# Proteome of unirradiated Deinococcus radiodurans R1 in exponential phase (sham control, 0 h) [1-224 of 1122]

Deinococcus radiodurans is a bacterium known for surviving very high doses of ionizing radiation and other oxidative stresses. These cultures were grown to exponential phase and served as mock-irradiated controls in an irradiation time course, collected without a recovery period. Soluble proteins from sonicated cells were identified by label-free shotgun proteomics.

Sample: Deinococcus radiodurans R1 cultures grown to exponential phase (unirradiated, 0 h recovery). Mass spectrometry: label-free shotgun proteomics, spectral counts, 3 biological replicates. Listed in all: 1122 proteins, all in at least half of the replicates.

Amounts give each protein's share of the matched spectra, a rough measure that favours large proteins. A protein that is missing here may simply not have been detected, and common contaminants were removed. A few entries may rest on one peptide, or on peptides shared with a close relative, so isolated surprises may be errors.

{"rank": 1, "gene": "tufA", "protein name": "Elongation factor Tu", "abundance (%)": 1.7}
{"rank": 2, "gene": "slpA", "protein name": "Outer membrane protein SlpA", "abundance (%)": 1.4}
{"rank": 3, "gene": "fusA", "protein name": "Elongation factor G", "abundance (%)": 1.3}
{"rank": 4, "gene": "DR_1571", "protein name": "Probable ABC transporter-binding protein DR_1571", "abundance (%)": 1}
{"rank": 5, "gene": "rpoB", "protein name": "DNA-directed RNA polymerase subunit beta", "abundance (%)": 0.91}
{"rank": 6, "gene": "DR_0950", "protein name": "NADH dehydrogenase II", "abundance (%)": 0.89}
{"rank": 7, "gene": "rpoC", "protein name": "DNA-directed RNA polymerase subunit beta'", "abundance (%)": 0.84}
{"rank": 8, "gene": "hpi", "protein name": "Hexagonally packed intermediate-layer surface protein", "abundance (%)": 0.83}
{"rank": 9, "gene": "dnaK", "protein name": "Chaperone protein DnaK", "abundance (%)": 0.74}
{"rank": 10, "gene": "DR_2361", "protein name": "Acyl-CoA dehydrogenase, putative", "abundance (%)": 0.68}
{"rank": 11, "gene": "katA", "protein name": "Catalase", "abundance (%)": 0.66}
{"rank": 12, "gene": "DR_0257", "protein name": "Pyruvate dehydrogenase E1 component (EC 1.2.4.1)", "abundance (%)": 0.65}
{"rank": 13, "gene": "atpA", "protein name": "V-type ATP synthase alpha chain", "abundance (%)": 0.63}
{"rank": 14, "gene": "DR_1277", "protein name": "ABC transporter, periplasmic substrate-binding protein, putative", "abundance (%)": 0.59}
{"rank": 15, "gene": "acn", "protein name": "Aconitate hydratase A", "abundance (%)": 0.59}
{"rank": 16, "gene": "DR_1983", "protein name": "Ribosomal protein S1, putative", "abundance (%)": 0.57}
{"rank": 17, "gene": "DR_1790", "protein name": "Yellow-related protein", "abundance (%)": 0.57}
{"rank": 18, "gene": "gltA", "protein name": "Citrate synthase", "abundance (%)": 0.57}
{"rank": 19, "gene": "DR_A0283", "protein name": "Probable subtilase-type serine protease DR_A0283", "abundance (%)": 0.55}
{"rank": 20, "gene": "DR_0617", "protein name": "Metalloprotease, putative", "abundance (%)": 0.53}
{"rank": 21, "gene": "mdh", "protein name": "Malate dehydrogenase", "abundance (%)": 0.49}
{"rank": 22, "gene": "argS", "protein name": "Arginine--tRNA ligase", "abundance (%)": 0.48}
{"rank": 23, "gene": "DR_0287", "protein name": "2-oxoglutarate dehydrogenase, E1 component", "abundance (%)": 0.48}
{"rank": 24, "gene": "DR_2477", "protein name": "Probable 3-hydroxyacyl-CoA dehydrogenase", "abundance (%)": 0.47}
{"rank": 25, "gene": "DR_1649", "protein name": "Immunogenic protein", "abundance (%)": 0.46}
{"rank": 26, "gene": "DR_1038", "protein name": "Branched-chain amino acid ABC transporter, periplasmic amino acid-binding protein", "abundance (%)": 0.46}
{"rank": 27, "gene": "atpB", "protein name": "V-type ATP synthase beta chain", "abundance (%)": 0.45}
{"rank": 28, "gene": "DR_1480", "protein name": "AlgP-related protein", "abundance (%)": 0.45}
{"rank": 29, "gene": "DR_1540", "protein name": "Isocitrate dehydrogenase", "abundance (%)": 0.45}
{"rank": 30, "gene": "tsf", "protein name": "Elongation factor Ts", "abundance (%)": 0.44}
{"rank": 31, "gene": "DR_A0274", "protein name": "Flavin monoamine oxidase-related protein", "abundance (%)": 0.42}
{"rank": 32, "gene": "DR_1955", "protein name": "Extracellular solute-binding protein, family 5", "abundance (%)": 0.42}
{"rank": 33, "gene": "metG", "protein name": "Methionine--tRNA ligase", "abundance (%)": 0.41}
{"rank": 34, "gene": "DR_0813", "protein name": "1-pyrroline-5-carboxylate dehydrogenase", "abundance (%)": 0.4}
{"rank": 35, "gene": "DR_0561", "protein name": "Maltose ABC transporter, periplasmic maltose-binding protein", "abundance (%)": 0.39}
{"rank": 36, "gene": "DR_1198", "protein name": "GTP-binding elongation factor family protein TypA/BipA", "abundance (%)": 0.38}
{"rank": 37, "gene": "lon", "protein name": "Lon protease", "abundance (%)": 0.38}
{"rank": 38, "gene": "DR_1185", "protein name": "S-layer-like array-related protein", "abundance (%)": 0.37}
{"rank": 39, "gene": "DR_2070", "protein name": "Membrane lipoprotein", "abundance (%)": 0.36}
{"rank": 40, "gene": "DR_2377", "protein name": "Coenzyme Q-binding protein COQ10 START domain-containing protein", "abundance (%)": 0.35}
{"rank": 41, "gene": "DR_A0282", "protein name": "Uncharacterized protein DR_A0282", "abundance (%)": 0.35}
{"rank": 42, "gene": "DR_0229", "protein name": "Endoglucanase, putative", "abundance (%)": 0.34}
{"rank": 43, "gene": "DR_2033", "protein name": "Glutamine synthase", "abundance (%)": 0.34}
{"rank": 44, "gene": "DR_1290", "protein name": "Extracellular solute-binding protein, family 5", "abundance (%)": 0.34}
{"rank": 45, "gene": "rpsB", "protein name": "Small ribosomal subunit protein uS2", "abundance (%)": 0.34}
{"rank": 46, "gene": "DR_2256", "protein name": "Transketolase (EC 2.2.1.1)", "abundance (%)": 0.33}
{"rank": 47, "gene": "purB", "protein name": "Adenylosuccinate lyase", "abundance (%)": 0.32}
{"rank": 48, "gene": "DR_2635", "protein name": "Pyruvate kinase (EC 2.7.1.40)", "abundance (%)": 0.32}
{"rank": 49, "gene": "secA", "protein name": "Protein translocase subunit SecA", "abundance (%)": 0.32}
{"rank": 50, "gene": "eno", "protein name": "Enolase", "abundance (%)": 0.31}
{"rank": 51, "gene": "rsr", "protein name": "RNA-binding protein RO60", "abundance (%)": 0.31}
{"rank": 52, "gene": "DR_0217", "protein name": "Thiosulfate sulfurtransferase", "abundance (%)": 0.31}
{"rank": 53, "gene": "DR_0363", "protein name": "Peptide ABC transporter, periplasmic peptide-binding protein, putative", "abundance (%)": 0.31}
{"rank": 54, "gene": "DR_2221", "protein name": "Tellurium resistance protein TerD", "abundance (%)": 0.31}
{"rank": 55, "gene": "DR_1913", "protein name": "DNA gyrase subunit A (EC 5.99.1.3)", "abundance (%)": 0.29}
{"rank": 56, "gene": "DR_A0013", "protein name": "Ferredoxin-nitrite reductase", "abundance (%)": 0.29}
{"rank": 57, "gene": "atpI", "protein name": "V-type ATP synthase subunit I", "abundance (%)": 0.29}
{"rank": 58, "gene": "DR_A0041", "protein name": "dTDP-glucose 4,6-dehydratase (EC 4.2.1.46)", "abundance (%)": 0.29}
{"rank": 59, "gene": "DR_1655", "protein name": "ABC transporter, periplasmic substrate-binding protein, putative", "abundance (%)": 0.29}
{"rank": 60, "gene": "cysS", "protein name": "Cysteine--tRNA ligase", "abundance (%)": 0.29}
{"rank": 61, "gene": "pheT", "protein name": "Phenylalanine--tRNA ligase beta subunit", "abundance (%)": 0.28}
{"rank": 62, "gene": "apgM", "protein name": "Probable 2,3-bisphosphoglycerate-independent phosphoglycerate mutase", "abundance (%)": 0.28}
{"rank": 63, "gene": "DR_0952", "protein name": "Succinate dehydrogenase flavoprotein subunit (EC 1.3.5.1)", "abundance (%)": 0.28}
{"rank": 64, "gene": "sat", "protein name": "Sulfate adenylyltransferase", "abundance (%)": 0.28}
{"rank": 65, "gene": "DR_1890", "protein name": "Oxidoreductase, putative", "abundance (%)": 0.28}
{"rank": 66, "gene": "pgk", "protein name": "Phosphoglycerate kinase", "abundance (%)": 0.28}
{"rank": 67, "gene": "DR_B0108", "protein name": "Ribonucleoside-diphosphate reductase (EC 1.17.4.1)", "abundance (%)": 0.28}
{"rank": 68, "gene": "fumC", "protein name": "Fumarate hydratase class II", "abundance (%)": 0.28}
{"rank": 69, "gene": "DR_1314", "protein name": "Uncharacterized protein DR_1314", "abundance (%)": 0.27}
{"rank": 70, "gene": "ileS", "protein name": "Isoleucine--tRNA ligase", "abundance (%)": 0.27}
{"rank": 71, "gene": "tal", "protein name": "Probable transaldolase", "abundance (%)": 0.27}
{"rank": 72, "gene": "rplB", "protein name": "Large ribosomal subunit protein uL2", "abundance (%)": 0.27}
{"rank": 73, "gene": "valS", "protein name": "Valine--tRNA ligase", "abundance (%)": 0.26}
{"rank": 74, "gene": "DR_0183", "protein name": "Glutamate synthase, large subunit", "abundance (%)": 0.26}
{"rank": 75, "gene": "DR_A0259", "protein name": "Catalase (EC 1.11.1.6)", "abundance (%)": 0.26}
{"rank": 76, "gene": "DR_1659", "protein name": "Oligopeptidase A", "abundance (%)": 0.26}
{"rank": 77, "gene": "DR_2317", "protein name": "Potassium channel, beta subunit, putative", "abundance (%)": 0.25}
{"rank": 78, "gene": "DR_A0277", "protein name": "Malate synthase (EC 2.3.3.9)", "abundance (%)": 0.25}
{"rank": 79, "gene": "DR_1481", "protein name": "Chlorite dismutase", "abundance (%)": 0.25}
{"rank": 80, "gene": "DR_B0067", "protein name": "Extracellular nuclease, putative", "abundance (%)": 0.25}
{"rank": 81, "gene": "atpC", "protein name": "V-type ATP synthase subunit C", "abundance (%)": 0.25}
{"rank": 82, "gene": "guaA", "protein name": "GMP synthase [glutamine-hydrolyzing]", "abundance (%)": 0.24}
{"rank": 83, "gene": "DR_2526", "protein name": "Dihydrolipoyl dehydrogenase (EC 1.8.1.4)", "abundance (%)": 0.24}
{"rank": 84, "gene": "clpB", "protein name": "Chaperone protein ClpB", "abundance (%)": 0.24}
{"rank": 85, "gene": "ppaC", "protein name": "Probable manganese-dependent inorganic pyrophosphatase", "abundance (%)": 0.24}
{"rank": 86, "gene": "DR_1960", "protein name": "Acetyl-CoA acetyltransferase", "abundance (%)": 0.24}
{"rank": 87, "gene": "DR_0011", "protein name": "NAD(P)-binding domain-containing protein", "abundance (%)": 0.24}
{"rank": 88, "gene": "pgi", "protein name": "Glucose-6-phosphate isomerase", "abundance (%)": 0.24}
{"rank": 89, "gene": "DR_1595", "protein name": "6-phosphogluconate dehydrogenase", "abundance (%)": 0.24}
{"rank": 90, "gene": "DR_2166", "protein name": "Purine-nucleoside phosphorylase (EC 2.4.2.1)", "abundance (%)": 0.24}
{"rank": 91, "gene": "DR_1974", "protein name": "Lon protease (EC 3.4.21.53) (ATP-dependent protease La)", "abundance (%)": 0.24}
{"rank": 92, "gene": "DR_1019", "protein name": "Glycerol-3-phosphate dehydrogenase", "abundance (%)": 0.23}
{"rank": 93, "gene": "DR_0906", "protein name": "DNA topoisomerase (ATP-hydrolyzing) (EC 5.99.1.3)", "abundance (%)": 0.23}
{"rank": 94, "gene": "DR_0863", "protein name": "Phage holin family protein", "abundance (%)": 0.23}
{"rank": 95, "gene": "DR_1117", "protein name": "ATP-dependent Clp protease, ATP-binding subunit ClpC", "abundance (%)": 0.23}
{"rank": 96, "gene": "obg", "protein name": "GTPase Obg", "abundance (%)": 0.23}
{"rank": 97, "gene": "alaS", "protein name": "Alanine--tRNA ligase", "abundance (%)": 0.23}
{"rank": 98, "gene": "DR_0083", "protein name": "Dihydrolipoyllysine-residue succinyltransferase component of 2-oxoglutarate dehydrogenase complex", "abundance (%)": 0.23}
{"rank": 99, "gene": "glmS", "protein name": "Glutamine--fructose-6-phosphate aminotransferase [isomerizing]", "abundance (%)": 0.23}
{"rank": 100, "gene": "DR_0631", "protein name": "Cell division protein FtsZ", "abundance (%)": 0.22}
{"rank": 101, "gene": "gcvP", "protein name": "Glycine dehydrogenase (decarboxylating)", "abundance (%)": 0.22}
{"rank": 102, "gene": "DR_2418", "protein name": "DNA-binding response regulator", "abundance (%)": 0.22}
{"rank": 103, "gene": "DR_0132", "protein name": "Polyphosphate kinase-2-related domain-containing protein", "abundance (%)": 0.22}
{"rank": 104, "gene": "DR_2107", "protein name": "ABC transporter, ATP-binding protein, Ycf16 family", "abundance (%)": 0.22}
{"rank": 105, "gene": "DR_1283", "protein name": "Phosphoenolpyruvate carboxylase (PEPC) (PEPCase) (EC 4.1.1.31)", "abundance (%)": 0.22}
{"rank": 106, "gene": "DR_0788", "protein name": "Branched-chain amino acid ABC transporter, periplasmic amino acid-binding protein, putative", "abundance (%)": 0.22}
{"rank": 107, "gene": "DR_A0178", "protein name": "Xanthine dehydrogenase, C-terminal subunit", "abundance (%)": 0.22}
{"rank": 108, "gene": "DR_2188", "protein name": "Aminopeptidase", "abundance (%)": 0.21}
{"rank": 109, "gene": "pnp", "protein name": "Polyribonucleotide nucleotidyltransferase", "abundance (%)": 0.21}
{"rank": 110, "gene": "proS", "protein name": "Proline--tRNA ligase", "abundance (%)": 0.21}
{"rank": 111, "gene": "DR_0505", "protein name": "5`-nucleotidase family protein", "abundance (%)": 0.21}
{"rank": 112, "gene": "speA", "protein name": "Biosynthetic arginine decarboxylase", "abundance (%)": 0.21}
{"rank": 113, "gene": "ndk", "protein name": "Nucleoside diphosphate kinase", "abundance (%)": 0.21}
{"rank": 114, "gene": "der", "protein name": "GTPase Der", "abundance (%)": 0.21}
{"rank": 115, "gene": "DR_1483", "protein name": "Uncharacterized protein", "abundance (%)": 0.2}
{"rank": 116, "gene": "DR_0353", "protein name": "Ribonuclease R (RNase R) (EC 3.1.13.1)", "abundance (%)": 0.2}
{"rank": 117, "gene": "aspS1", "protein name": "Aspartate--tRNA(Asp) ligase", "abundance (%)": 0.2}
{"rank": 118, "gene": "rplY", "protein name": "Large ribosomal subunit protein bL25", "abundance (%)": 0.2}
{"rank": 119, "gene": "DR_1343", "protein name": "Glyceraldehyde-3-phosphate dehydrogenase (EC 1.2.1.-)", "abundance (%)": 0.2}
{"rank": 120, "gene": "DR_2195", "protein name": "Alpha-glucan phosphorylase, putative", "abundance (%)": 0.19}
{"rank": 121, "gene": "DR_1438", "protein name": "Probable ABC transporter-binding protein DR_1438", "abundance (%)": 0.19}
{"rank": 122, "gene": "DR_1568", "protein name": "Peptide ABC transporter, ATP-binding protein", "abundance (%)": 0.19}
{"rank": 123, "gene": "DR_B0007", "protein name": "Metal binding protein, putative", "abundance (%)": 0.19}
{"rank": 124, "gene": "leuS", "protein name": "Leucine--tRNA ligase", "abundance (%)": 0.19}
{"rank": 125, "gene": "DR_1589", "protein name": "Fructose-bisphosphate aldolase", "abundance (%)": 0.19}
{"rank": 126, "gene": "DR_A0206", "protein name": "Oligoendopeptidase F, putative", "abundance (%)": 0.19}
{"rank": 127, "gene": "DR_0564", "protein name": "Amino acid ABC transporter, periplasmic amino acid-binding protein", "abundance (%)": 0.19}
{"rank": 128, "gene": "DR_0264", "protein name": "Glycogen operon protein GlgX", "abundance (%)": 0.19}
{"rank": 129, "gene": "DR_2507", "protein name": "Medium-chain fatty acid--CoA ligase", "abundance (%)": 0.18}
{"rank": 130, "gene": "DR_1596", "protein name": "Glucose-6-phosphate 1-dehydrogenase (G6PD) (EC 1.1.1.49)", "abundance (%)": 0.18}
{"rank": 131, "gene": "ilvC", "protein name": "Ketol-acid reductoisomerase (NADP(+))", "abundance (%)": 0.18}
{"rank": 132, "gene": "DR_1245", "protein name": "YbjN domain-containing protein", "abundance (%)": 0.18}
{"rank": 133, "gene": "rplA", "protein name": "Large ribosomal subunit protein uL1", "abundance (%)": 0.18}
{"rank": 134, "gene": "DR_1579", "protein name": "Aspartate aminotransferase", "abundance (%)": 0.18}
{"rank": 135, "gene": "DR_1160", "protein name": "Uricase (EC 1.7.3.3) (Urate oxidase)", "abundance (%)": 0.17}
{"rank": 136, "gene": "DR_1598", "protein name": "Protease, putative", "abundance (%)": 0.17}
{"rank": 137, "gene": "infB", "protein name": "Translation initiation factor IF-2", "abundance (%)": 0.17}
{"rank": 138, "gene": "DR_1487", "protein name": "Enoyl-CoA hydratase/3,2-trans-enoyl-CoA isomerase/3-hydroxyacyl-CoA dehydrogenase", "abundance (%)": 0.17}
{"rank": 139, "gene": "DR_0390", "protein name": "DhaL domain-containing protein", "abundance (%)": 0.17}
{"rank": 140, "gene": "DR_0814", "protein name": "Proline dehydrogenase", "abundance (%)": 0.17}
{"rank": 141, "gene": "glyQS", "protein name": "Glycine--tRNA ligase", "abundance (%)": 0.17}
{"rank": 142, "gene": "DR_1967", "protein name": "Enoyl-[acyl-carrier-protein] reductase", "abundance (%)": 0.17}
{"rank": 143, "gene": "rpsC", "protein name": "Small ribosomal subunit protein uS3", "abundance (%)": 0.17}
{"rank": 144, "gene": "leuB", "protein name": "3-isopropylmalate dehydrogenase", "abundance (%)": 0.16}
{"rank": 145, "gene": "DR_0339", "protein name": "N-acyl-L-amino acid amidohydrolase, putative", "abundance (%)": 0.16}
{"rank": 146, "gene": "DR_1124", "protein name": "SLH family protein", "abundance (%)": 0.16}
{"rank": 147, "gene": "metK", "protein name": "S-adenosylmethionine synthase", "abundance (%)": 0.16}
{"rank": 148, "gene": "DR_2286", "protein name": "Uncharacterized protein", "abundance (%)": 0.16}
{"rank": 149, "gene": "tpiA", "protein name": "Triosephosphate isomerase", "abundance (%)": 0.16}
{"rank": 150, "gene": "DR_0379", "protein name": "Outer membrane protein", "abundance (%)": 0.16}
{"rank": 151, "gene": "DR_2444", "protein name": "Nucleic acid-binding protein, putative, HRDC family", "abundance (%)": 0.16}
{"rank": 152, "gene": "DR_A0033", "protein name": "ExoP-related protein", "abundance (%)": 0.16}
{"rank": 153, "gene": "DR_1674", "protein name": "Isocitrate dehydrogenase, putative", "abundance (%)": 0.16}
{"rank": 154, "gene": "DR_0165", "protein name": "Acyl-peptide hydrolase, putative", "abundance (%)": 0.16}
{"rank": 155, "gene": "DR_2096", "protein name": "Endopeptidase IV-related protein", "abundance (%)": 0.16}
{"rank": 156, "gene": "dps1", "protein name": "DNA protection during starvation protein 1", "abundance (%)": 0.16}
{"rank": 157, "gene": "DR_1878", "protein name": "Inosine-5'-monophosphate dehydrogenase (IMP dehydrogenase) (IMPD) (IMPDH) (EC 1.1.1.205)", "abundance (%)": 0.16}
{"rank": 158, "gene": "efp", "protein name": "Elongation factor P", "abundance (%)": 0.16}
{"rank": 159, "gene": "DR_1151", "protein name": "3-hydroxybutyryl-CoA dehydratase", "abundance (%)": 0.15}
{"rank": 160, "gene": "DR_0256", "protein name": "Acetyltransferase component of pyruvate dehydrogenase complex (EC 2.3.1.12)", "abundance (%)": 0.15}
{"rank": 161, "gene": "DR_B0125", "protein name": "Iron ABC transporter, periplasmic substrate-binding protein", "abundance (%)": 0.15}
{"rank": 162, "gene": "DR_2528", "protein name": "Bacterial Ig domain-containing protein", "abundance (%)": 0.15}
{"rank": 163, "gene": "DR_0768", "protein name": "UDP-N-acetylmuramoyl-tripeptide--D-alanyl-D-alanine ligase (EC 6.3.2.10)", "abundance (%)": 0.15}
{"rank": 164, "gene": "DR_2370", "protein name": "Dihydrolipoyl dehydrogenase (EC 1.8.1.4)", "abundance (%)": 0.15}
{"rank": 165, "gene": "DR_1386", "protein name": "Ribosome-binding ATPase YchF", "abundance (%)": 0.15}
{"rank": 166, "gene": "DR_2310", "protein name": "Uncharacterized protein", "abundance (%)": 0.15}
{"rank": 167, "gene": "DR_0160", "protein name": "Uncharacterized protein", "abundance (%)": 0.15}
{"rank": 168, "gene": "deoC", "protein name": "Deoxyribose-phosphate aldolase", "abundance (%)": 0.15}
{"rank": 169, "gene": "era", "protein name": "GTPase Era", "abundance (%)": 0.15}
{"rank": 170, "gene": "pyrG", "protein name": "CTP synthase", "abundance (%)": 0.15}
{"rank": 171, "gene": "hutU", "protein name": "Urocanate hydratase", "abundance (%)": 0.15}
{"rank": 172, "gene": "DR_A0290", "protein name": "ATP-dependent zinc metalloprotease FtsH (EC 3.4.24.-)", "abundance (%)": 0.14}
{"rank": 173, "gene": "sodA", "protein name": "Superoxide dismutase [Mn]", "abundance (%)": 0.14}
{"rank": 174, "gene": "DR_1062", "protein name": "FemA-related protein", "abundance (%)": 0.14}
{"rank": 175, "gene": "DR_1447", "protein name": "Uncharacterized protein", "abundance (%)": 0.14}
{"rank": 176, "gene": "DR_2106", "protein name": "Fe-S cluster assembly protein SufB", "abundance (%)": 0.14}
{"rank": 177, "gene": "DR_2008", "protein name": "Aspartate-semialdehyde dehydrogenase (ASA dehydrogenase) (ASADH) (EC 1.2.1.11) (Aspartate-beta-semialdehyde dehydrogenase)", "abundance (%)": 0.14}
{"rank": 178, "gene": "DR_A0302", "protein name": "Copper-binding protein MbnP-like domain-containing protein", "abundance (%)": 0.14}
{"rank": 179, "gene": "glnS", "protein name": "Glutamine--tRNA ligase", "abundance (%)": 0.14}
{"rank": 180, "gene": "DR_0114", "protein name": "Enoyl-CoA hydratase, putative", "abundance (%)": 0.14}
{"rank": 181, "gene": "DR_0335", "protein name": "ATP-dependent RNA helicase, putative", "abundance (%)": 0.14}
{"rank": 182, "gene": "recA", "protein name": "Protein RecA", "abundance (%)": 0.14}
{"rank": 183, "gene": "DR_0383", "protein name": "S-layer-like array-related protein", "abundance (%)": 0.14}
{"rank": 184, "gene": "DR_0969", "protein name": "DUF4139 domain-containing protein", "abundance (%)": 0.14}
{"rank": 185, "gene": "DR_A0143", "protein name": "3-hydroxyacyl-CoA dehydrogenase, putative", "abundance (%)": 0.14}
{"rank": 186, "gene": "DR_1627", "protein name": "Oligoendopeptidase", "abundance (%)": 0.14}
{"rank": 187, "gene": "gltX", "protein name": "Glutamate--tRNA ligase", "abundance (%)": 0.14}
{"rank": 188, "gene": "DR_A0006", "protein name": "Coenzyme Q-binding protein COQ10 START domain-containing protein", "abundance (%)": 0.14}
{"rank": 189, "gene": "DR_1252", "protein name": "Saccharopine dehydrogenase", "abundance (%)": 0.13}
{"rank": 190, "gene": "DR_1410", "protein name": "Carboxynorspermidine decarboxylase", "abundance (%)": 0.13}
{"rank": 191, "gene": "DR_1567", "protein name": "Peptide ABC transporter, ATP-binding protein", "abundance (%)": 0.13}
{"rank": 192, "gene": "DR_1692", "protein name": "Long-chain fatty acid--CoA ligase", "abundance (%)": 0.13}
{"rank": 193, "gene": "DR_1001", "protein name": "Phospho-2-dehydro-3-deoxyheptonate aldolase/chorismate mutase", "abundance (%)": 0.13}
{"rank": 194, "gene": "DR_0937", "protein name": "Tetratricopeptide repeat family protein", "abundance (%)": 0.13}
{"rank": 195, "gene": "DR_0496", "protein name": "Ferredoxin/ferredoxin--NADP reductase, putative", "abundance (%)": 0.13}
{"rank": 196, "gene": "rpoA", "protein name": "DNA-directed RNA polymerase subunit alpha", "abundance (%)": 0.13}
{"rank": 197, "gene": "DR_1467", "protein name": "Oxidoreductase, short-chain dehydrogenase/reductase family", "abundance (%)": 0.13}
{"rank": 198, "gene": "DR_0612", "protein name": "Arginine utilization protein RocB, putative", "abundance (%)": 0.13}
{"rank": 199, "gene": "DR_2101", "protein name": "Fe-S cluster assembly protein SufD", "abundance (%)": 0.13}
{"rank": 200, "gene": "DR_B0073", "protein name": "PTS system, fructose-specific IIBC component", "abundance (%)": 0.13}
{"rank": 201, "gene": "DR_B0009", "protein name": "Cobyrinic acid a,c-diamide synthase", "abundance (%)": 0.13}
{"rank": 202, "gene": "DR_0071", "protein name": "Peptidylprolyl isomerase (EC 5.2.1.8)", "abundance (%)": 0.13}
{"rank": 203, "gene": "lysS", "protein name": "Lysine--tRNA ligase", "abundance (%)": 0.13}
{"rank": 204, "gene": "ssb", "protein name": "Single-stranded DNA-binding protein", "abundance (%)": 0.13}
{"rank": 205, "gene": "DR_1473", "protein name": "Phage shock protein A homolog", "abundance (%)": 0.13}
{"rank": 206, "gene": "DR_1428", "protein name": "Acetyl-CoA acetyltransferase", "abundance (%)": 0.13}
{"rank": 207, "gene": "DR_2374", "protein name": "Ribonucleoside-diphosphate reductase (EC 1.17.4.1)", "abundance (%)": 0.13}
{"rank": 208, "gene": "DR_2278", "protein name": "Amino acid ABC transporter, periplasmic amino acid-binding protein", "abundance (%)": 0.12}
{"rank": 209, "gene": "hemC", "protein name": "Porphobilinogen deaminase", "abundance (%)": 0.12}
{"rank": 210, "gene": "DR_0611", "protein name": "LuxA-related protein", "abundance (%)": 0.12}
{"rank": 211, "gene": "DR_1246", "protein name": "Proline dipeptidase", "abundance (%)": 0.12}
{"rank": 212, "gene": "DR_1561", "protein name": "UDP-N-acetylglucosamine 2-epimerase", "abundance (%)": 0.12}
{"rank": 213, "gene": "DR_0500", "protein name": "DegV domain-containing protein DR_0500", "abundance (%)": 0.12}
{"rank": 214, "gene": "DR_2225", "protein name": "Tellurium resistance protein TerD", "abundance (%)": 0.12}
{"rank": 215, "gene": "DR_1976", "protein name": "Endonuclease MutS2 (EC 3.1.-.-)", "abundance (%)": 0.12}
{"rank": 216, "gene": "glgC", "protein name": "Glucose-1-phosphate adenylyltransferase", "abundance (%)": 0.12}
{"rank": 217, "gene": "DR_1768", "protein name": "Uncharacterized protein", "abundance (%)": 0.12}
{"rank": 218, "gene": "DR_2545", "protein name": "Uncharacterized protein", "abundance (%)": 0.12}
{"rank": 219, "gene": "DR_2510", "protein name": "Enoyl-CoA hydratase, putative", "abundance (%)": 0.12}
{"rank": 220, "gene": "lysJ", "protein name": "[LysW]-aminoadipate semialdehyde transaminase", "abundance (%)": 0.12}
{"rank": 221, "gene": "DR_2319", "protein name": "Organic solvent tolerance-like N-terminal domain-containing protein", "abundance (%)": 0.12}
{"rank": 222, "gene": "DR_2535", "protein name": "Hydrolase, putative", "abundance (%)": 0.12}
{"rank": 223, "gene": "DR_A0203", "protein name": "Oxidoreductase, putative", "abundance (%)": 0.12}
{"rank": 224, "gene": "DR_1422", "protein name": "Uncharacterized protein", "abundance (%)": 0.12}

Translation elongation factors Tu and G, RNA polymerase subunits, the chaperone DnaK and central carbon enzymes such as citrate synthase and aconitase rank near the top, as expected for growing cells. The surface-layer proteins SlpA and Hpi are also abundant, reflecting the thick multilayered envelope of this organism. Catalase ranks high, in keeping with the strong oxidative-stress defences of D. radiodurans.